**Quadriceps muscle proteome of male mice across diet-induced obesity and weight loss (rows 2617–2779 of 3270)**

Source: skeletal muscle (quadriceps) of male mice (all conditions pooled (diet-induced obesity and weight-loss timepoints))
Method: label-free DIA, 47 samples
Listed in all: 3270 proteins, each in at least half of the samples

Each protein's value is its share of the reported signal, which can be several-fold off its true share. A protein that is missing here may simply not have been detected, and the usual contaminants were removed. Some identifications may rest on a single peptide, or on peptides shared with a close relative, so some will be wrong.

{"rank": 2617, "gene": "Lrrc30", "description": "Leucine-rich repeat-containing protein 30", "abundance (ppm)": 4.9, "found_in": "47/47"}
{"rank": 2618, "gene": "Slc25a35", "description": "Solute carrier family 25 member 35", "abundance (ppm)": 4.9, "found_in": "44/47"}
{"rank": 2619, "gene": "Rab8a", "description": "Ras-related protein Rab-8A", "abundance (ppm)": 4.9, "found_in": "47/47"}
{"rank": 2620, "gene": "Fmo2", "description": "Dimethylaniline monooxygenase [N-oxide-forming] 2", "abundance (ppm)": 4.9, "found_in": "37/47"}
{"rank": 2621, "gene": "Hdgfl3", "description": "Hepatoma-derived growth factor-related protein 3", "abundance (ppm)": 4.9, "found_in": "33/47"}
{"rank": 2622, "gene": "Pnpt1", "description": "Polyribonucleotide nucleotidyltransferase 1, mitochondrial", "abundance (ppm)": 4.9, "found_in": "30/47"}
{"rank": 2623, "gene": "Sephs2", "description": "Selenide, water dikinase 2", "abundance (ppm)": 4.9, "found_in": "47/47"}
{"rank": 2624, "gene": "Bud31", "description": "Protein BUD31 homolog", "abundance (ppm)": 4.9, "found_in": "39/47"}
{"rank": 2625, "gene": "Itga1", "description": "Integrin alpha-1", "abundance (ppm)": 4.9, "found_in": "47/47"}
{"rank": 2626, "gene": "Purb", "description": "Transcriptional regulator protein Pur-beta", "abundance (ppm)": 4.9, "found_in": "47/47"}
{"rank": 2627, "gene": "Nup155", "description": "Nuclear pore complex protein Nup155", "abundance (ppm)": 4.9, "found_in": "47/47"}
{"rank": 2628, "gene": "Ncstn", "description": "Nicastrin", "abundance (ppm)": 4.8, "found_in": "46/47"}
{"rank": 2629, "gene": "Tprg1l", "description": "Tumor protein p63-regulated gene 1-like protein", "abundance (ppm)": 4.8, "found_in": "47/47"}
{"rank": 2630, "gene": "Acsl4", "description": "Long-chain-fatty-acid--CoA ligase 4", "abundance (ppm)": 4.8, "found_in": "47/47"}
{"rank": 2631, "gene": "Mrpl19", "description": "Large ribosomal subunit protein bL19m", "abundance (ppm)": 4.8, "found_in": "47/47"}
{"rank": 2632, "gene": "Gmppa", "description": "Mannose-1-phosphate guanylyltransferase regulatory subunit alpha", "abundance (ppm)": 4.8, "found_in": "47/47"}
{"rank": 2633, "gene": "Sbds", "description": "Ribosome maturation protein SBDS", "abundance (ppm)": 4.8, "found_in": "45/47"}
{"rank": 2634, "gene": "H2-K1", "description": "H-2 class I histocompatibility antigen, K-B alpha chain", "abundance (ppm)": 4.8, "found_in": "46/47"}
{"rank": 2635, "gene": "Srrm2", "description": "Serine/arginine repetitive matrix protein 2", "abundance (ppm)": 4.8, "found_in": "47/47"}
{"rank": 2636, "gene": "Nudt19", "description": "Acyl-coenzyme A diphosphatase NUDT19", "abundance (ppm)": 4.8, "found_in": "47/47"}
{"rank": 2637, "gene": "Ugdh", "description": "UDP-glucose 6-dehydrogenase", "abundance (ppm)": 4.8, "found_in": "47/47"}
{"rank": 2638, "gene": "Ccny", "description": "Cyclin-Y", "abundance (ppm)": 4.8, "found_in": "47/47"}
{"rank": 2639, "gene": "Ckap5", "description": "Cytoskeleton-associated protein 5", "abundance (ppm)": 4.8, "found_in": "47/47"}
{"rank": 2640, "gene": "Dpp4", "description": "Dipeptidyl peptidase 4", "abundance (ppm)": 4.8, "found_in": "43/47"}
{"rank": 2641, "gene": "Bles03", "description": "UPF0696 protein C11orf68 homolog", "abundance (ppm)": 4.8, "found_in": "45/47"}
{"rank": 2642, "gene": "Nudt8", "description": "Mitochondrial coenzyme A diphosphatase NUDT8", "abundance (ppm)": 4.7, "found_in": "40/47"}
{"rank": 2643, "gene": "Slc4a1", "description": "Band 3 anion transport protein", "abundance (ppm)": 4.7, "found_in": "47/47"}
{"rank": 2644, "gene": "Rpl36a", "description": "Large ribosomal subunit protein eL42", "abundance (ppm)": 4.7, "found_in": "43/47"}
{"rank": 2645, "gene": "Cttn", "description": "Src substrate cortactin", "abundance (ppm)": 4.7, "found_in": "47/47"}
{"rank": 2646, "gene": "Ptpmt1", "description": "Phosphatidylglycerophosphatase and protein-tyrosine phosphatase 1", "abundance (ppm)": 4.7, "found_in": "47/47"}
{"rank": 2647, "gene": "Styxl2", "description": "Serine/threonine/tyrosine-interacting-like protein 2", "abundance (ppm)": 4.7, "found_in": "47/47"}
{"rank": 2648, "gene": "Pla2g7", "description": "Platelet-activating factor acetylhydrolase", "abundance (ppm)": 4.7, "found_in": "47/47"}
{"rank": 2649, "gene": "Ralb", "description": "Ras-related protein Ral-B", "abundance (ppm)": 4.7, "found_in": "47/47"}
{"rank": 2650, "gene": "Cnn1", "description": "Calponin-1", "abundance (ppm)": 4.7, "found_in": "37/47"}
{"rank": 2651, "gene": "Gstt2", "description": "Glutathione S-transferase theta-2", "abundance (ppm)": 4.6, "found_in": "27/47"}
{"rank": 2652, "gene": "Mrpl15", "description": "Large ribosomal subunit protein uL15m", "abundance (ppm)": 4.6, "found_in": "47/47"}
{"rank": 2653, "gene": "Arfgap1", "description": "ADP-ribosylation factor GTPase-activating protein 1", "abundance (ppm)": 4.6, "found_in": "47/47"}
{"rank": 2654, "gene": "Hnrnpll", "description": "Heterogeneous nuclear ribonucleoprotein L-like", "abundance (ppm)": 4.6, "found_in": "46/47"}
{"rank": 2655, "gene": "Rab3gap1", "description": "Rab3 GTPase-activating protein catalytic subunit", "abundance (ppm)": 4.6, "found_in": "47/47"}
{"rank": 2656, "gene": "Septin9", "description": "Septin-9", "abundance (ppm)": 4.6, "found_in": "47/47"}
{"rank": 2657, "gene": "Plpp1", "description": "Phospholipid phosphatase 1", "abundance (ppm)": 4.6, "found_in": "47/47"}
{"rank": 2658, "gene": "Galk2", "description": "N-acetylgalactosamine kinase", "abundance (ppm)": 4.6, "found_in": "44/47"}
{"rank": 2659, "gene": "Ttll12", "description": "Tubulin--tyrosine ligase-like protein 12", "abundance (ppm)": 4.6, "found_in": "47/47"}
{"rank": 2660, "gene": "Afdn", "description": "Afadin", "abundance (ppm)": 4.6, "found_in": "47/47"}
{"rank": 2661, "gene": "Atp6v1g1", "description": "V-type proton ATPase subunit G 1", "abundance (ppm)": 4.6, "found_in": "45/47"}
{"rank": 2662, "gene": "Srp68", "description": "Signal recognition particle subunit SRP68", "abundance (ppm)": 4.6, "found_in": "47/47"}
{"rank": 2663, "gene": "Tkfc", "description": "Triokinase/FMN cyclase", "abundance (ppm)": 4.6, "found_in": "47/47"}
{"rank": 2664, "gene": "Rab3gap2", "description": "Rab3 GTPase-activating protein non-catalytic subunit", "abundance (ppm)": 4.6, "found_in": "47/47"}
{"rank": 2665, "gene": "Trnt1", "description": "CCA tRNA nucleotidyltransferase 1, mitochondrial", "abundance (ppm)": 4.6, "found_in": "47/47"}
{"rank": 2666, "gene": "Mrps31", "description": "Small ribosomal subunit protein mS31", "abundance (ppm)": 4.5, "found_in": "47/47"}
{"rank": 2667, "gene": "Lamtor5", "description": "Ragulator complex protein LAMTOR5", "abundance (ppm)": 4.5, "found_in": "29/47"}
{"rank": 2668, "gene": "Aifm2", "description": "Ferroptosis suppressor protein 1", "abundance (ppm)": 4.5, "found_in": "41/47"}
{"rank": 2669, "gene": "Tomm40l", "description": "Mitochondrial import receptor subunit TOM40B", "abundance (ppm)": 4.5, "found_in": "46/47"}
{"rank": 2670, "gene": "Usp19", "description": "Ubiquitin carboxyl-terminal hydrolase 19", "abundance (ppm)": 4.5, "found_in": "47/47"}
{"rank": 2671, "gene": "Mrpl27", "description": "Large ribosomal subunit protein bL27m", "abundance (ppm)": 4.5, "found_in": "46/47"}
{"rank": 2672, "gene": "Dap3", "description": "Small ribosomal subunit protein mS29", "abundance (ppm)": 4.5, "found_in": "47/47"}
{"rank": 2673, "gene": "Npl", "description": "N-acetylneuraminate lyase", "abundance (ppm)": 4.5, "found_in": "41/47"}
{"rank": 2674, "gene": "Cyfip1", "description": "Cytoplasmic FMR1-interacting protein 1", "abundance (ppm)": 4.5, "found_in": "47/47"}
{"rank": 2675, "gene": "Pik3r1", "description": "Phosphatidylinositol 3-kinase regulatory subunit alpha", "abundance (ppm)": 4.5, "found_in": "41/47"}
{"rank": 2676, "gene": "Drg1", "description": "Developmentally-regulated GTP-binding protein 1", "abundance (ppm)": 4.5, "found_in": "47/47"}
{"rank": 2677, "gene": "Safb", "description": "Scaffold attachment factor B1", "abundance (ppm)": 4.5, "found_in": "46/47"}
{"rank": 2678, "gene": "Tspan7", "description": "Tetraspanin-7", "abundance (ppm)": 4.5, "found_in": "43/47"}
{"rank": 2679, "gene": "Cds2", "description": "Phosphatidate cytidylyltransferase 2", "abundance (ppm)": 4.5, "found_in": "45/47"}
{"rank": 2680, "gene": "Vps36", "description": "Vacuolar protein-sorting-associated protein 36", "abundance (ppm)": 4.5, "found_in": "47/47"}
{"rank": 2681, "gene": "Mrps22", "description": "Small ribosomal subunit protein mS22", "abundance (ppm)": 4.5, "found_in": "47/47"}
{"rank": 2682, "gene": "Sae1", "description": "SUMO-activating enzyme subunit 1", "abundance (ppm)": 4.5, "found_in": "45/47"}
{"rank": 2683, "gene": "Alg2", "description": "Alpha-1,3/1,6-mannosyltransferase ALG2", "abundance (ppm)": 4.4, "found_in": "44/47"}
{"rank": 2684, "gene": "Pcolce", "description": "Procollagen C-endopeptidase enhancer 1", "abundance (ppm)": 4.4, "found_in": "36/47"}
{"rank": 2685, "gene": "Eftud2", "description": "116 kDa U5 small nuclear ribonucleoprotein component", "abundance (ppm)": 4.4, "found_in": "47/47"}
{"rank": 2686, "gene": "Gimap4", "description": "GTPase IMAP family member 4", "abundance (ppm)": 4.4, "found_in": "45/47"}
{"rank": 2687, "gene": "Tbc1d17", "description": "TBC1 domain family member 17", "abundance (ppm)": 4.4, "found_in": "47/47"}
{"rank": 2688, "gene": "Znf692", "description": "Zinc finger protein 692", "abundance (ppm)": 4.4, "found_in": "47/47"}
{"rank": 2689, "gene": "Ppcs", "description": "Phosphopantothenate--cysteine ligase", "abundance (ppm)": 4.4, "found_in": "36/47"}
{"rank": 2690, "gene": "Ccdc25", "description": "Coiled-coil domain-containing protein 25", "abundance (ppm)": 4.4, "found_in": "42/47"}
{"rank": 2691, "gene": "Mcur1", "description": "Mitochondrial calcium uniporter regulator 1", "abundance (ppm)": 4.4, "found_in": "46/47"}
{"rank": 2692, "gene": "Xpo7", "description": "Exportin-7", "abundance (ppm)": 4.4, "found_in": "47/47"}
{"rank": 2693, "gene": "Stx7", "description": "Syntaxin-7", "abundance (ppm)": 4.3, "found_in": "40/47"}
{"rank": 2694, "gene": "Dnaja1", "description": "DnaJ homolog subfamily A member 1", "abundance (ppm)": 4.3, "found_in": "47/47"}
{"rank": 2695, "gene": "Stx12", "description": "Syntaxin-12", "abundance (ppm)": 4.3, "found_in": "47/47"}
{"rank": 2696, "gene": "Cars1", "description": "Cysteine--tRNA ligase, cytoplasmic", "abundance (ppm)": 4.3, "found_in": "47/47"}
{"rank": 2697, "gene": "Iglc2/Iglc3", "description": "Ig lambda-2 chain C region", "abundance (ppm)": 4.3, "found_in": "46/47"}
{"rank": 2698, "gene": "Efhd2", "description": "EF-hand domain-containing protein D2", "abundance (ppm)": 4.3, "found_in": "47/47"}
{"rank": 2699, "gene": "Lmf2", "description": "Lipase maturation factor 2", "abundance (ppm)": 4.3, "found_in": "47/47"}
{"rank": 2700, "gene": "Apoc3", "description": "Apolipoprotein C-III", "abundance (ppm)": 4.3, "found_in": "32/47"}
{"rank": 2701, "gene": "P01843", "description": "Ig lambda-1 chain C region", "abundance (ppm)": 4.3, "found_in": "40/47"}
{"rank": 2702, "gene": "Arhgef10l", "description": "Rho guanine nucleotide exchange factor 10-like protein", "abundance (ppm)": 4.3, "found_in": "47/47"}
{"rank": 2703, "gene": "Cyp2d11", "description": "Cytochrome P450 2D11", "abundance (ppm)": 4.2, "found_in": "47/47"}
{"rank": 2704, "gene": "Syne2", "description": "Nesprin-2", "abundance (ppm)": 4.2, "found_in": "47/47"}
{"rank": 2705, "gene": "Dnajc28", "description": "DnaJ homolog subfamily C member 28", "abundance (ppm)": 4.2, "found_in": "47/47"}
{"rank": 2706, "gene": "Nub1", "description": "NEDD8 ultimate buster 1", "abundance (ppm)": 4.2, "found_in": "47/47"}
{"rank": 2707, "gene": "Magt1", "description": "Dolichyl-diphosphooligosaccharide--protein glycosyltransferase subunit MAGT1", "abundance (ppm)": 4.2, "found_in": "47/47"}
{"rank": 2708, "gene": "Naprt", "description": "Nicotinate phosphoribosyltransferase", "abundance (ppm)": 4.2, "found_in": "46/47"}
{"rank": 2709, "gene": "Akap13", "description": "A-kinase anchor protein 13", "abundance (ppm)": 4.2, "found_in": "31/47"}
{"rank": 2710, "gene": "Tbc1d10b", "description": "TBC1 domain family member 10B", "abundance (ppm)": 4.2, "found_in": "46/47"}
{"rank": 2711, "gene": "Hdgfl2", "description": "Hepatoma-derived growth factor-related protein 2", "abundance (ppm)": 4.2, "found_in": "40/47"}
{"rank": 2712, "gene": "Vac14", "description": "Protein VAC14 homolog", "abundance (ppm)": 4.2, "found_in": "41/47"}
{"rank": 2713, "gene": "Pdxp", "description": "Chronophin", "abundance (ppm)": 4.2, "found_in": "47/47"}
{"rank": 2714, "gene": "Tial1", "description": "Nucleolysin TIAR", "abundance (ppm)": 4.2, "found_in": "47/47"}
{"rank": 2715, "gene": "Pwp1", "description": "Periodic tryptophan protein 1 homolog", "abundance (ppm)": 4.2, "found_in": "47/47"}
{"rank": 2716, "gene": "Mrpl20", "description": "Large ribosomal subunit protein bL20m", "abundance (ppm)": 4.2, "found_in": "47/47"}
{"rank": 2717, "gene": "Echdc2", "description": "Enoyl-CoA hydratase domain-containing protein 2, mitochondrial", "abundance (ppm)": 4.1, "found_in": "43/47"}
{"rank": 2718, "gene": "Rabggtb", "description": "Geranylgeranyl transferase type-2 subunit beta", "abundance (ppm)": 4.1, "found_in": "47/47"}
{"rank": 2719, "gene": "Txnip", "description": "Thioredoxin-interacting protein", "abundance (ppm)": 4.1, "found_in": "47/47"}
{"rank": 2720, "gene": "Tp53bp1", "description": "TP53-binding protein 1", "abundance (ppm)": 4.1, "found_in": "26/47"}
{"rank": 2721, "gene": "Fbln2", "description": "Fibulin-2", "abundance (ppm)": 4.1, "found_in": "46/47"}
{"rank": 2722, "gene": "Chmp2b", "description": "Charged multivesicular body protein 2b", "abundance (ppm)": 4.1, "found_in": "37/47"}
{"rank": 2723, "gene": "Ilf2", "description": "Interleukin enhancer-binding factor 2", "abundance (ppm)": 4.1, "found_in": "47/47"}
{"rank": 2724, "gene": "Top2b", "description": "DNA topoisomerase 2-beta", "abundance (ppm)": 4.1, "found_in": "45/47"}
{"rank": 2725, "gene": "Nop56", "description": "Nucleolar protein 56", "abundance (ppm)": 4.1, "found_in": "47/47"}
{"rank": 2726, "gene": "Mrpl1", "description": "Large ribosomal subunit protein uL1m", "abundance (ppm)": 4.1, "found_in": "47/47"}
{"rank": 2727, "gene": "Srsf10", "description": "Serine/arginine-rich splicing factor 10", "abundance (ppm)": 4.1, "found_in": "47/47"}
{"rank": 2728, "gene": "Exoc3", "description": "Exocyst complex component 3", "abundance (ppm)": 4.1, "found_in": "43/47"}
{"rank": 2729, "gene": "Nubpl", "description": "Iron-sulfur cluster transfer protein NUBPL", "abundance (ppm)": 4.1, "found_in": "46/47"}
{"rank": 2730, "gene": "Azgp1", "description": "Zinc-alpha-2-glycoprotein", "abundance (ppm)": 4.1, "found_in": "46/47"}
{"rank": 2731, "gene": "Rab8b", "description": "Ras-related protein Rab-8B", "abundance (ppm)": 4, "found_in": "45/47"}
{"rank": 2732, "gene": "Ngly1", "description": "Peptide-N(4)-(N-acetyl-beta-glucosaminyl)asparagine amidase", "abundance (ppm)": 4, "found_in": "47/47"}
{"rank": 2733, "gene": "Dcaf11", "description": "DDB1- and CUL4-associated factor 11", "abundance (ppm)": 4, "found_in": "47/47"}
{"rank": 2734, "gene": "Ythdf3", "description": "YTH domain-containing family protein 3", "abundance (ppm)": 4, "found_in": "47/47"}
{"rank": 2735, "gene": "Tbc1d15", "description": "TBC1 domain family member 15", "abundance (ppm)": 4, "found_in": "47/47"}
{"rank": 2736, "gene": "Map1b", "description": "Microtubule-associated protein 1B", "abundance (ppm)": 4, "found_in": "38/47"}
{"rank": 2737, "gene": "Egln3/Egln1", "description": "Prolyl hydroxylase EGLN3", "abundance (ppm)": 4, "found_in": "35/47"}
{"rank": 2738, "gene": "Abcd1", "description": "ATP-binding cassette sub-family D member 1", "abundance (ppm)": 4, "found_in": "45/47"}
{"rank": 2739, "gene": "Vps13a", "description": "Intermembrane lipid transfer protein VPS13A", "abundance (ppm)": 4, "found_in": "47/47"}
{"rank": 2740, "gene": "Acin1", "description": "Apoptotic chromatin condensation inducer in the nucleus", "abundance (ppm)": 4, "found_in": "47/47"}
{"rank": 2741, "gene": "Timm17a", "description": "Mitochondrial import inner membrane translocase subunit Tim17-A", "abundance (ppm)": 4, "found_in": "39/47"}
{"rank": 2742, "gene": "Pxn", "description": "Paxillin", "abundance (ppm)": 4, "found_in": "47/47"}
{"rank": 2743, "gene": "Hdac1/Hdac2", "description": "Histone deacetylase 1", "abundance (ppm)": 4, "found_in": "44/47"}
{"rank": 2744, "gene": "Gpc4", "description": "Glypican-4", "abundance (ppm)": 4, "found_in": "34/47"}
{"rank": 2745, "gene": "Nde1/Ndel1", "description": "Nuclear distribution protein nudE homolog 1", "abundance (ppm)": 4, "found_in": "47/47"}
{"rank": 2746, "gene": "Alkbh3", "description": "Alpha-ketoglutarate-dependent dioxygenase alkB homolog 3", "abundance (ppm)": 4, "found_in": "47/47"}
{"rank": 2747, "gene": "Ank2", "description": "Ankyrin-2", "abundance (ppm)": 4, "found_in": "47/47"}
{"rank": 2748, "gene": "Commd3", "description": "COMM domain-containing protein 3", "abundance (ppm)": 4, "found_in": "47/47"}
{"rank": 2749, "gene": "Carns1", "description": "Carnosine synthase 1", "abundance (ppm)": 4, "found_in": "47/47"}
{"rank": 2750, "gene": "Dnajb12", "description": "DnaJ homolog subfamily B member 12", "abundance (ppm)": 4, "found_in": "47/47"}
{"rank": 2751, "gene": "Prnp", "description": "Major prion protein", "abundance (ppm)": 4, "found_in": "47/47"}
{"rank": 2752, "gene": "Twf1", "description": "Twinfilin-1", "abundance (ppm)": 4, "found_in": "42/47"}
{"rank": 2753, "gene": "Sf3b1", "description": "Splicing factor 3B subunit 1", "abundance (ppm)": 4, "found_in": "47/47"}
{"rank": 2754, "gene": "Dpagt1", "description": "UDP-N-acetylglucosamine--dolichyl-phosphate N-acetylglucosaminephosphotransferase", "abundance (ppm)": 3.9, "found_in": "47/47"}
{"rank": 2755, "gene": "Abca8b", "description": "ABC-type organic anion transporter ABCA8B", "abundance (ppm)": 3.9, "found_in": "46/47"}
{"rank": 2756, "gene": "Clta", "description": "Clathrin light chain A", "abundance (ppm)": 3.9, "found_in": "35/47"}
{"rank": 2757, "gene": "Ctnnd1", "description": "Catenin delta-1", "abundance (ppm)": 3.9, "found_in": "44/47"}
{"rank": 2758, "gene": "Nucb2", "description": "Nucleobindin-2", "abundance (ppm)": 3.9, "found_in": "38/47"}
{"rank": 2759, "gene": "Pecam1", "description": "Platelet endothelial cell adhesion molecule", "abundance (ppm)": 3.9, "found_in": "47/47"}
{"rank": 2760, "gene": "Hspa12a", "description": "Heat shock 70 kDa protein 12A", "abundance (ppm)": 3.9, "found_in": "47/47"}
{"rank": 2761, "gene": "Psmg1", "description": "Proteasome assembly chaperone 1", "abundance (ppm)": 3.9, "found_in": "44/47"}
{"rank": 2762, "gene": "Rhot2", "description": "Mitochondrial Rho GTPase 2", "abundance (ppm)": 3.9, "found_in": "43/47"}
{"rank": 2763, "gene": "Cars2", "description": "Probable cysteine--tRNA ligase, mitochondrial", "abundance (ppm)": 3.9, "found_in": "46/47"}
{"rank": 2764, "gene": "Snx27", "description": "Sorting nexin-27", "abundance (ppm)": 3.9, "found_in": "47/47"}
{"rank": 2765, "gene": "S100b", "description": "Protein S100-B", "abundance (ppm)": 3.9, "found_in": "47/47"}
{"rank": 2766, "gene": "Raf1", "description": "RAF proto-oncogene serine/threonine-protein kinase", "abundance (ppm)": 3.9, "found_in": "46/47"}
{"rank": 2767, "gene": "Nop58", "description": "Nucleolar protein 58", "abundance (ppm)": 3.9, "found_in": "46/47"}
{"rank": 2768, "gene": "Ap4s1", "description": "AP-4 complex subunit sigma-1", "abundance (ppm)": 3.9, "found_in": "40/47"}
{"rank": 2769, "gene": "Ormdl1/Ormdl2", "description": "ORM1-like protein 1", "abundance (ppm)": 3.9, "found_in": "47/47"}
{"rank": 2770, "gene": "P4ha1", "description": "Prolyl 4-hydroxylase subunit alpha-1", "abundance (ppm)": 3.9, "found_in": "44/47"}
{"rank": 2771, "gene": "Tpr", "description": "Nucleoprotein TPR", "abundance (ppm)": 3.9, "found_in": "47/47"}
{"rank": 2772, "gene": "Ube2o", "description": "(E3-independent) E2 ubiquitin-conjugating enzyme UBE2O", "abundance (ppm)": 3.9, "found_in": "47/47"}
{"rank": 2773, "gene": "Ankfy1", "description": "Rabankyrin-5", "abundance (ppm)": 3.8, "found_in": "47/47"}
{"rank": 2774, "gene": "Snrnp70", "description": "U1 small nuclear ribonucleoprotein 70 kDa", "abundance (ppm)": 3.8, "found_in": "47/47"}
{"rank": 2775, "gene": "Tspo", "description": "Translocator protein", "abundance (ppm)": 3.8, "found_in": "47/47"}
{"rank": 2776, "gene": "Tbc1d24", "description": "TBC1 domain family member 24", "abundance (ppm)": 3.8, "found_in": "47/47"}
{"rank": 2777, "gene": "Clvs2", "description": "Clavesin-2", "abundance (ppm)": 3.8, "found_in": "47/47"}
{"rank": 2778, "gene": "Mief1", "description": "Mitochondrial dynamics protein MID51", "abundance (ppm)": 3.8, "found_in": "30/47"}
{"rank": 2779, "gene": "Alpl", "description": "Alkaline phosphatase, tissue-nonspecific isozyme", "abundance (ppm)": 3.8, "found_in": "47/47"}